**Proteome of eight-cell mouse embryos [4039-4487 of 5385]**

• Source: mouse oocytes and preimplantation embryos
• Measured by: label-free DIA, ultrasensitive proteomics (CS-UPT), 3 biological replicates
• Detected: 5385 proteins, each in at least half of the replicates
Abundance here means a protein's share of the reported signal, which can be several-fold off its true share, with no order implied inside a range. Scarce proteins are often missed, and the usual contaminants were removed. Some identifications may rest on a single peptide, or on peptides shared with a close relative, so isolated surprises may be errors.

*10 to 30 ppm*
• Aars2 – Alanine--tRNA ligase, mitochondrial
• Acd – Adrenocortical dysplasia protein
• Acox1 – Peroxisomal acyl-coenzyme A oxidase 1
• Acss2 – Acetyl-coenzyme A synthetase, cytoplasmic
• Actr8 – Actin-related protein 8
• Adck1 – AarF domain-containing protein kinase 1
• Agfg2 – Arf-GAP domain and FG repeat-containing protein 2
• Ak3 – GTP:AMP phosphotransferase AK3, mitochondrial
• Akap7 – A-kinase anchor protein 7 isoform gamma
• Aldh1a2 – Retinal dehydrogenase 2
• Alg1 – Chitobiosyldiphosphodolichol beta-mannosyltransferase
• Alg2 – Alpha-1,3/1,6-mannosyltransferase ALG2
• Ambra1 – Activating molecule in BECN1-regulated autophagy protein 1
• Angel1 – Protein angel homolog 1
• Ankle2 – Ankyrin repeat and LEM domain-containing protein 2
• Ankmy2 – Ankyrin repeat and MYND domain-containing protein 2
• Ano6 – Anoctamin-6
• Anpep – Aminopeptidase N
• Anxa11 – Annexin A11
• Ap3s2 – AP-3 complex subunit sigma-2
• Arhgap29 – Rho GTPase-activating protein 29
• Arid1a – AT-rich interactive domain-containing protein 1A
• Arid1b – AT-rich interactive domain-containing protein 1B
• Arnt – Aryl hydrocarbon receptor nuclear translocator
• Ascc2 – Activating signal cointegrator 1 complex subunit 2
• Asns – Asparagine synthetase [glutamine-hydrolyzing]
• Atf6 – Cyclic AMP-dependent transcription factor ATF-6 alpha
• Atg13 – Autophagy-related protein 13
• Atp1b1 – Sodium/potassium-transporting ATPase subunit beta-1
• Aurkc – Aurora kinase C
• Axl – Tyrosine-protein kinase receptor UFO
• Bag3 – BAG family molecular chaperone regulator 3
• Bag5 – BAG family molecular chaperone regulator 5
• Banf1 – Barrier-to-autointegration factor
• Bcar1 – Breast cancer anti-estrogen resistance protein 1
• Bcas3 – BCAS3 microtubule associated cell migration factor
• Bik – Bcl-2-interacting killer
• Birc6 – Dual E2 ubiquitin-conjugating enzyme/E3 ubiquitin-protein ligase BIRC6
• Bloc1s1 – Biogenesis of lysosome-related organelles complex 1 subunit 1
• Bphl – Serine hydrolase BPHL
• Brd1 – Bromodomain-containing protein 1
• Bst2 – Bone marrow stromal antigen 2
• Cactin – Splicing factor Cactin
• Calu – Calumenin
• Camk4 – Calcium/calmodulin-dependent protein kinase type IV
• Capn5 – Calpain-5
• Casp9 – Caspase-9
• Cbx2 – Chromobox protein homolog 2
• Cbx3 – Chromobox protein homolog 3
• Cbx5 – Chromobox protein homolog 5
• Ccdc22 – Coiled-coil domain-containing protein 22
• Ccdc86 – Coiled-coil domain-containing protein 86
• Ccdc97 – Coiled-coil domain-containing protein 97
• Ccnh – Cyclin-H
• Cdc23 – Cell division cycle protein 23 homolog
• Cdc6 – Cell division control protein 6 homolog
• Cdk7 – Cyclin-dependent kinase 7
• Celf2 – CUGBP Elav-like family member 2
• Cep164 – Centrosomal protein of 164 kDa
• Cep170 – Centrosomal protein of 170 kDa
• Cep170b – Centrosomal protein of 170 kDa protein B
• Cep41 – Centrosomal protein of 41 kDa
• Cfap36 – Cilia- and flagella-associated protein 36
• Chaf1b – Chromatin assembly factor 1 subunit B
• Chd7 – Chromodomain-helicase-DNA-binding protein 7
• Chmp6 – Charged multivesicular body protein 6
• Chn1 – N-chimaerin
• Chrac1 – Chromatin accessibility complex protein 1
• Cisd2 – CDGSH iron-sulfur domain-containing protein 2
• Ckmt1 – Creatine kinase U-type, mitochondrial
• Clptm1l – Lipid scramblase CLPTM1L
• Cmas – N-acylneuraminate cytidylyltransferase
• Cnot7 – CCR4-NOT transcription complex subunit 7
• Colgalt1 – Procollagen galactosyltransferase 1
• Commd10 – COMM domain-containing protein 10
• Coq5 – 2-methoxy-6-polyprenyl-1,4-benzoquinol methylase, mitochondrial
• Cpa1 – Carboxypeptidase A1
• Cpeb2 – Cytoplasmic polyadenylation element-binding protein 2
• Cpped1 – Serine/threonine-protein phosphatase CPPED1
• Crlf3 – Cytokine receptor-like factor 3
• Crot – Peroxisomal carnitine O-octanoyltransferase
• Cstb – Cystatin-B
• Ctu2 – Cytoplasmic tRNA 2-thiolation protein 2
• Cyth3 – Cytohesin-3
• D2hgdh – D-2-hydroxyglutarate dehydrogenase, mitochondrial
• D8Ertd738e – Leydig cell tumor 10 kDa protein homolog
• Dab2 – Disabled homolog 2
• Dap3 – Small ribosomal subunit protein mS29
• Dck – Deoxycytidine kinase
• Dctn6 – Dynactin subunit 6
• Dda1 – DET1- and DDB1-associated protein 1
• Ddx28 – Probable ATP-dependent RNA helicase DDX28
• Ddx41 – Probable ATP-dependent RNA helicase DDX41
• Ddx59 – Probable ATP-dependent RNA helicase DDX59
• Dennd1a – DENN domain-containing protein 1A
• Dennd4c – DENN domain-containing protein 4C
• Dgat1 – Diacylglycerol O-acyltransferase 1
• Dido1 – Death-inducer obliterator 1
• Dip2a – Disco-interacting protein 2 homolog A
• Dis3l2 – DIS3-like exonuclease 2
• Dlg3 – Disks large homolog 3
• Dmac1 – Distal membrane-arm assembly complex protein 1
• Dmap1 – DNA methyltransferase 1-associated protein 1
• Dnajb12 – DnaJ homolog subfamily B member 12
• Dnm3 – Dynamin-3
• Dock7 – Dedicator of cytokinesis protein 7
• Dph1 – 2-(3-amino-3-carboxypropyl)histidine synthase subunit 1
• Dph2 – 2-(3-amino-3-carboxypropyl)histidine synthase subunit 2
• Dr1 – Protein Dr1
• Drap1 – Dr1-associated corepressor
• Dsn1 – Kinetochore-associated protein DSN1 homolog
• Dtd2 – D-aminoacyl-tRNA deacylase 2
• Dusp14 – Dual specificity protein phosphatase 14
• Dvl2 – Segment polarity protein dishevelled homolog DVL-2
• Dync1li2 – Cytoplasmic dynein 1 light intermediate chain 2
• Dyrk1a – Dual specificity tyrosine-phosphorylation-regulated kinase 1A
• Ears2 – Nondiscriminating glutamyl-tRNA synthetase EARS2, mitochondrial
• Edc3 – Enhancer of mRNA-decapping protein 3
• Efcab14 – EF-hand calcium-binding domain-containing protein 14
• Eif1 – Eukaryotic translation initiation factor 1
• Eif1ad – Probable RNA-binding protein EIF1AD
• Eif3k – Eukaryotic translation initiation factor 3 subunit K
• Eif4e2 – Eukaryotic translation initiation factor 4E type 2
• Eif4enif1 – Eukaryotic translation initiation factor 4E transporter
• Elavl2 – ELAV-like protein 2
• Ell – RNA polymerase II elongation factor ELL
• Elp2 – Elongator complex protein 2
• Elp3 – Elongator complex protein 3
• Emc3 – ER membrane protein complex subunit 3
• Enah – Protein enabled homolog
• Enpp3 – Ectonucleotide pyrophosphatase/phosphodiesterase family member 3
• Ercc3 – General transcription and DNA repair factor IIH helicase/translocase subunit XPB
• Ercc6 – DNA excision repair protein ERCC-6
• Ercc6l – DNA excision repair protein ERCC-6-like
• Erich5 – Glutamate-rich protein 5
• Erp44 – Endoplasmic reticulum resident protein 44
• Esrrb – Steroid hormone receptor ERR2
• Eurl – Protein EURL homolog
• Exoc3 – Exocyst complex component 3
• Exoc7 – Exocyst complex component 7
• Fam118b – Protein FAM118B
• Fam13c – Protein FAM13C
• Fam169a – Soluble lamin-associated protein of 75 kDa
• Farp1 – FERM, ARHGEF and pleckstrin domain-containing protein 1
• Fbxl19 – F-box/LRR-repeat protein 19
• Fbxl4 – F-box/LRR-repeat protein 4
• Fbxo33 – F-box only protein 33
• Fbxo6 – F-box only protein 6
• Fdft1 – Squalene synthase
• Fignl1 – Fidgetin-like protein 1
• Fkbp15 – FK506-binding protein 15
• Foxa1 – Hepatocyte nuclear factor 3-alpha
• Fsd1l – FSD1-like protein
• Fxn – Frataxin, mitochondrial
• Fyn – Tyrosine-protein kinase Fyn
• Gabarap – Gamma-aminobutyric acid receptor-associated protein
• Galt – Galactose-1-phosphate uridylyltransferase
• Gas6 – Growth arrest-specific protein 6
• Gemin2 – Gem-associated protein 2
• Gga1 – ADP-ribosylation factor-binding protein GGA1
• Ghdc – GH3 domain-containing protein
• Glt8d1 – Glycosyltransferase 8 domain-containing protein 1
• Glyr1 – Cytokine-like nuclear factor N-PAC
• Gmnn – Geminin
• Gna13 – Guanine nucleotide-binding protein subunit alpha-13
• Gns – N-acetylglucosamine-6-sulfatase
• Golm1 – Golgi membrane protein 1
• Gpat3 – Glycerol-3-phosphate acyltransferase 3
• Gprc5a – Retinoic acid-induced protein 3
• Grk2 – Beta-adrenergic receptor kinase 1
• Gsn – Gelsolin
• Gtf2b – Transcription initiation factor IIB
• Gtf3c1 – General transcription factor 3C polypeptide 1
• Gtf3c5 – General transcription factor 3C polypeptide 5
• H2ax – Histone H2AX
• Hal – Histidine ammonia-lyase
• Hdac10 – Polyamine deacetylase HDAC10
• Herc2 – E3 ubiquitin-protein ligase HERC2
• Hexd – Hexosaminidase D
• Hirip3 – HIRA-interacting protein 3
• Hmbs – Porphobilinogen deaminase
• Hmces – Abasic site processing protein HMCES
• Hnrnpul1 – Heterogeneous nuclear ribonucleoprotein U-like protein 1
• Hs1bp3 – HCLS1-binding protein 3
• Hs2st1 – Heparan sulfate 2-O-sulfotransferase 1
• Hsd17b7 – 3-keto-steroid reductase/17-beta-hydroxysteroid dehydrogenase 7
• Ints1 – Integrator complex subunit 1
• Ints7 – Integrator complex subunit 7
• Itpkc – Inositol-trisphosphate 3-kinase C
• Itpr2 – Inositol 1,4,5-trisphosphate-gated calcium channel ITPR2
• Jade2 – E3 ubiquitin-protein ligase Jade-2
• Jag1 – Protein jagged-1
• Jagn1 – Protein jagunal homolog 1
• Jpt1 – Jupiter microtubule associated homolog 1
• Katnal1 – Katanin p60 ATPase-containing subunit A-like 1
• Kctd3 – BTB/POZ domain-containing protein KCTD3
• Kdm2a – Lysine-specific demethylase 2A
• Kif16b – Kinesin-like protein KIF16B
• Kif3b – Kinesin-like protein KIF3B
• Kifbp – KIF-binding protein
• Kifc3 – Kinesin-like protein KIFC3
• Klf13 – Krueppel-like factor 13
• Klhl11 – Kelch-like protein 11
• Kmt2c – Histone-lysine N-methyltransferase 2C
• Knop1 – Lysine-rich nucleolar protein 1
• Lamb1 – Laminin subunit beta-1
• Leng1 – Leukocyte receptor cluster member 1 homolog
• Lnpep – Leucyl-cystinyl aminopeptidase
• Lrrfip1 – Leucine-rich repeat flightless-interacting protein 1
• Lss – Lanosterol synthase
• Ltbp1 – Latent-transforming growth factor beta-binding protein 1
• Macrod1 – ADP-ribose glycohydrolase MACROD1
• Madd – MAP kinase-activating death domain protein
• Maoa – Amine oxidase [flavin-containing] A
• Map3k5 – Mitogen-activated protein kinase kinase kinase 5
• Mapk8ip3 – C-Jun-amino-terminal kinase-interacting protein 3
• Marcks – Myristoylated alanine-rich C-kinase substrate
• Max – Protein max
• Mcm10 – Protein MCM10 homolog
• Mcoln1 – Mucolipin-1
• Mcur1 – Mitochondrial calcium uniporter regulator 1
• Med1 – Mediator of RNA polymerase II transcription subunit 1
• Med24 – Mediator of RNA polymerase II transcription subunit 24
• Med25 – Mediator of RNA polymerase II transcription subunit 25
• Med30 – Mediator of RNA polymerase II transcription subunit 30
• Med6 – Mediator of RNA polymerase II transcription subunit 6
• Melk – Maternal embryonic leucine zipper kinase
• Mettl1 – tRNA (guanine-N(7)-)-methyltransferase
• Minpp1 – Multiple inositol polyphosphate phosphatase 1
• Mmp15 – Matrix metalloproteinase-15
• Mmut – Methylmalonyl-CoA mutase, mitochondrial
• Morf4l2 – Mortality factor 4-like protein 2
• Mov10 – Putative helicase MOV-10
• Mrm3 – rRNA methyltransferase 3, mitochondrial
• Mrpl14 – Large ribosomal subunit protein uL14m
• Mrpl19 – Large ribosomal subunit protein bL19m
• Mrpl23 – Large ribosomal subunit protein uL23m
• Mrpl53 – Large ribosomal subunit protein mL53
• Mrpl54 – Large ribosomal subunit protein mL54
• Mrps12 – Small ribosomal subunit protein uS12m
• Mrps18a – Large ribosomal subunit protein mL66
• Mrps23 – Small ribosomal subunit protein mS23
• Mrps24 – Small ribosomal subunit protein uS3m
• Mrps7 – Small ribosomal subunit protein uS7m
• Mrtfa – Myocardin-related transcription factor A
• Mrtfb – Myocardin-related transcription factor B
• Ms4a1 – B-lymphocyte antigen CD20
• Msh3 – DNA mismatch repair protein Msh3
• Msto1 – Protein misato homolog 1
• Mtch2 – Mitochondrial carrier homolog 2
• Mtnd1 – NADH-ubiquinone oxidoreductase chain 1
• Mtrr – Methionine synthase reductase
• Mvb12a – Multivesicular body subunit 12A
• Myo19 – Unconventional myosin-XIX
• N4bp1 – NEDD4-binding protein 1
• Nab2 – NGFI-A-binding protein 2
• Nabp1 – SOSS complex subunit B2
• Ncaph2 – Condensin-2 complex subunit H2
• Ncoa3 – Nuclear receptor coactivator 3
• Ndel1 – Nuclear distribution protein nudE-like 1
• Ndufa1 – NADH dehydrogenase [ubiquinone] 1 alpha subcomplex subunit 1
• Ndufaf6 – NADH dehydrogenase (ubiquinone) complex I, assembly factor 6
• Nedd1 – Protein NEDD1
• Nedd4l – E3 ubiquitin-protein ligase NEDD4-like
• Nek1 – Serine/threonine-protein kinase Nek1
• Nelfa – Negative elongation factor A
• Nhsl1 – NHS-like protein 1
• Nipbl – Nipped-B-like protein
• Nmt2 – Glycylpeptide N-tetradecanoyltransferase 2
• Noc3l – Nucleolar complex protein 3 homolog
• Nosip – Nitric oxide synthase-interacting protein
• Npc2 – NPC intracellular cholesterol transporter 2
• Npm3 – Nucleoplasmin-3
• Nr2c2ap – Nuclear receptor 2C2-associated protein
• Nsdhl – Sterol-4-alpha-carboxylate 3-dehydrogenase, decarboxylating
• Nt5c – 5'(3')-deoxyribonucleotidase, cytosolic type
• Nt5dc1 – 5'-nucleotidase domain-containing protein 1
• Nudt4 – Diphosphoinositol polyphosphate phosphohydrolase 2
• Nuf2 – Kinetochore protein Nuf2
• Nup188 – Nucleoporin NUP188
• Nup37 – Nucleoporin Nup37
• Nusap1 – Nucleolar and spindle-associated protein 1
• Optn – Optineurin
• Orc1 – Origin recognition complex subunit 1
• Osbpl10 – Oxysterol-binding protein-related protein 10
• Oser1 – Oxidative stress-responsive serine-rich protein 1
• Ostc – Oligosaccharyltransferase complex subunit OSTC
• Oxnad1 – Oxidoreductase NAD-binding domain-containing protein 1
• P3h1 – Prolyl 3-hydroxylase 1
• P4ha2 – Prolyl 4-hydroxylase subunit alpha-2
• Pacrgl – PACRG-like protein
• Palld – Palladin
• Papola – Poly(A) polymerase alpha
• Papss1 – Bifunctional 3'-phosphoadenosine 5'-phosphosulfate synthase 1
• Paqr6 – Membrane progestin receptor delta
• Pbld2 – Phenazine biosynthesis-like domain-containing protein 2
• Pcif1 – mRNA (2'-O-methyladenosine-N(6)-)-methyltransferase
• Pdcd4 – Programmed cell death protein 4
• Phf1 – PHD finger protein 1
• Phf23 – PHD finger protein 23
• Phf6 – PHD finger protein 6
• Pigb – GPI alpha-1,2-mannosyltransferase 3
• Pih1d1 – PIH1 domain-containing protein 1
• Pip5k1c – Phosphatidylinositol 4-phosphate 5-kinase type-1 gamma
• Plekha1 – Pleckstrin homology domain-containing family A member 1
• Plod2 – Procollagen-lysine,2-oxoglutarate 5-dioxygenase 2
• Plxna1 – Plexin-A1
• Pnma5 – Paraneoplastic antigen-like protein 5
• Polb – DNA polymerase beta
• Pole2 – DNA polymerase epsilon subunit 2
• Pole3 – DNA polymerase epsilon subunit 3
• Polr1g – DNA-directed RNA polymerase I subunit RPA34
• Polrmt – DNA-directed RNA polymerase, mitochondrial
• Pphln1 – Periphilin-1
• Ppp2r5e – Serine/threonine-protein phosphatase 2A 56 kDa regulatory subunit epsilon isoform
• Prkar2b – cAMP-dependent protein kinase type II-beta regulatory subunit
• Prkca – Protein kinase C alpha type
• Prmt7 – Protein arginine N-methyltransferase 7
• Prpf18 – Pre-mRNA-splicing factor 18
• Prpsap1 – Phosphoribosyl pyrophosphate synthase-associated protein 1
• Psen1 – Presenilin-1
• Psmg3 – Proteasome assembly chaperone 3
• Pstk – L-seryl-tRNA(Sec) kinase
• Pstpip2 – Proline-serine-threonine phosphatase-interacting protein 2
• Ptcd2 – Pentatricopeptide repeat-containing protein 2, mitochondrial
• Ptp4a2 – Protein tyrosine phosphatase type IVA 2
• Ptpra – Receptor-type tyrosine-protein phosphatase alpha
• Pusl1 – tRNA pseudouridine synthase-like 1
• Pxmp2 – Peroxisomal membrane protein 2
• Pycr2 – Pyrroline-5-carboxylate reductase 2
• Q3U6N9 – UPF0488 protein C8orf33 homolog
• Q8VE95 – UPF0598 protein C8orf82 homolog
• Q9CYI0 – Protein Njmu-R1
• R3hdm2 – R3H domain-containing protein 2
• Rab11fip5 – Rab11 family-interacting protein 5
• Rad51d – DNA repair protein RAD51 homolog 4
• Ralb – Ras-related protein Ral-B
• Rbm10 – RNA-binding protein 10
• Rbm12b2 – RNA-binding protein 12B-B
• Rbm7 – RNA-binding protein 7
• Rbsn – Rabenosyn-5
• Rflnb – Refilin-B
• Rfxap – Regulatory factor X-associated protein
• Rhog – Rho-related GTP-binding protein RhoG
• Ripor1 – Rho family-interacting cell polarization regulator 1
• Rlim – E3 ubiquitin-protein ligase RLIM
• Rnaseh2b – Ribonuclease H2 subunit B
• Rnf146 – E3 ubiquitin-protein ligase RNF146
• Rnf20 – E3 ubiquitin-protein ligase BRE1A
• Rnf214 – RING finger protein 214
• Rnf34 – E3 ubiquitin-protein ligase RNF34
• Rpl22l1 – Ribosomal protein eL22-like 1
• Rps6kb1 – Ribosomal protein S6 kinase beta-1
• Rrp1b – Ribosomal RNA processing protein 1 homolog B
• Rrp8 – Ribosomal RNA-processing protein 8
• Sec14l2 – SEC14-like protein 2
• Setd3 – Actin-histidine N-methyltransferase
• Setdb1 – Histone-lysine N-methyltransferase SETDB1
• Sfxn1 – Sideroflexin-1
• Siah1b – E3 ubiquitin-protein ligase SIAH1B
• Sidt2 – SID1 transmembrane family member 2
• Skt – Sickle tail protein
• Slc16a6 – Monocarboxylate transporter 7
• Slc23a2 – Solute carrier family 23 member 2
• Slc2a3 – Solute carrier family 2, facilitated glucose transporter member 3
• Slc35a3 – UDP-N-acetylglucosamine transporter
• Slc7a2 – Cationic amino acid transporter 2
• Slc7a6 – Y+L amino acid transporter 2
• Slc9a3 – Sodium/hydrogen exchanger 3
• Smad3 – Mothers against decapentaplegic homolog 3
• Smpdl3b – Acid sphingomyelinase-like phosphodiesterase 3b
• Snx30 – Sorting nexin-30
• Spindoc – Spindlin interactor and repressor of chromatin-binding protein
• Spint1 – Kunitz-type protease inhibitor 1
• Spint2 – Kunitz-type protease inhibitor 2
• Ssr3 – Translocon-associated protein subunit gamma
• Stag1 – Cohesin subunit SA-1
• Stard5 – StAR-related lipid transfer protein 5
• Steep1 – STING ER exit protein
• Stk3 – Serine/threonine-protein kinase 3
• Suclg2 – Succinate--CoA ligase [GDP-forming] subunit beta, mitochondrial
• Swap70 – Switch-associated protein 70
• Syne2 – Nesprin-2
• Tada3 – Transcriptional adapter 3
• Taf1a – TATA box-binding protein-associated factor RNA polymerase I subunit A
• Taf8 – Transcription initiation factor TFIID subunit 8
• Talpid3 – Protein TALPID3
• Tanc1 – Protein TANC1
• Tasor – Protein TASOR
• Tbc1d14 – TBC1 domain family member 14
• Tenm1 – Teneurin-1
• Tent4b – Terminal nucleotidyltransferase 4B
• Tesk2 – Dual specificity testis-specific protein kinase 2
• Tet3 – Methylcytosine dioxygenase TET3
• Tex19.1 – Testis-expressed protein 19.1
• Tfcp2 – Alpha-globin transcription factor CP2
• Tfip11 – Tuftelin-interacting protein 11
• Thoc6 – THO complex subunit 6 homolog
• Thyn1 – Thymocyte nuclear protein 1
• Ticrr – Treslin
• Timeless – Protein timeless homolog
• Tjap1 – Tight junction-associated protein 1
• Tjp2 – Tight junction protein 2
• Tmcc3 – Transmembrane and coiled-coil domain protein 3
• Tmem120a – Transmembrane protein 120A
• Tmem192 – Transmembrane protein 192
• Tmem231 – Transmembrane protein 231
• Tmem263 – Transmembrane protein 263
• Tmx3 – Protein disulfide-isomerase TMX3
• Top3a – DNA topoisomerase 3-alpha
• Tor1a – Torsin-1A
• Tor2a – Torsin-2A
• Tp53bp1 – TP53-binding protein 1
• Trappc10 – Trafficking protein particle complex subunit 10
• Troap – Tastin
• Trps1 – Zinc finger transcription factor Trps1
• Tspan14 – Tetraspanin-14
• Ttn – Titin
• Tuft1 – Tuftelin
• Tvp23b – Golgi apparatus membrane protein TVP23 homolog B
• Txndc12 – Thioredoxin domain-containing protein 12
• Tysnd1 – Peroxisomal leader peptide-processing protease
• Tyw1 – S-adenosyl-L-methionine-dependent tRNA 4-demethylwyosine synthase TYW1
• Uba5 – Ubiquitin-like modifier-activating enzyme 5
• Ubp1 – Upstream-binding protein 1
• Ubqln4 – Ubiquilin-4
• Ubxn8 – UBX domain-containing protein 8
• Usp24 – Ubiquitin carboxyl-terminal hydrolase 24
• Utp6 – U3 small nucleolar RNA-associated protein 6 homolog
• Vim – Vimentin
• Vps25 – Vacuolar protein-sorting-associated protein 25
• Vps37b – Vacuolar protein sorting-associated protein 37B
• Vps9d1 – VPS9 domain-containing protein 1
• Vrk3 – Serine/threonine-protein kinase VRK3
• Wapl – Wings apart-like protein homolog
• Wdsub1 – WD repeat, SAM and U-box domain-containing protein 1
• Wrnip1 – ATPase WRNIP1
• Wwox – WW domain-containing oxidoreductase
• Yipf5 – Protein YIPF5
• Yju2 – Splicing factor YJU2
• Ylpm1 – YLP motif-containing protein 1
• Zbtb11 – Zinc finger and BTB domain-containing protein 11
• Zc3h3 – Zinc finger CCCH domain-containing protein 3
• Zdhhc13 – Palmitoyltransferase ZDHHC13
• Zfand2a – AN1-type zinc finger protein 2A
• Zfp36l2 – mRNA decay activator protein ZFP36L2
• Znf568 – Zinc finger protein 568
• Znf598 – E3 ubiquitin-protein ligase ZNF598
• Zzef1 – Zinc finger ZZ-type and EF-hand domain-containing protein 1